## ENPP3, Ectonucleotide pyrophosphatase/phosphodiesterase 3, Sus scrofa [K7GMV8]

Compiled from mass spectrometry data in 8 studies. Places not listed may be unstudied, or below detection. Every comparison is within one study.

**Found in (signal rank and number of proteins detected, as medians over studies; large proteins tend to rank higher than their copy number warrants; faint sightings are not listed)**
- ileal contents [#15 of 270 (1 study)]
- feces (microbial community with Sus scrofa domesticus) [#19 of 160 (1 study)]
- jejunum [#330 of 3500 (1 study)]
- anterior pituitary cells [#690 of 6400 (1 study)]
- proximal colon [#1000 of 3500 (1 study)]
- liver [#1900 of 5600 (1 study)]

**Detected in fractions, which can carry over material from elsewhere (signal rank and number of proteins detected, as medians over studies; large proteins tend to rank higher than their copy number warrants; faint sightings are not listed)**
- seminal plasma, extracellular vesicles [#20 of 1700 (3 studies, 19 to 24)]

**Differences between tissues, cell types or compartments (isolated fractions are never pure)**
- jejunum vs proximal colon — gastrointestinal mucus of adult pig — 1.5× higher (n=3)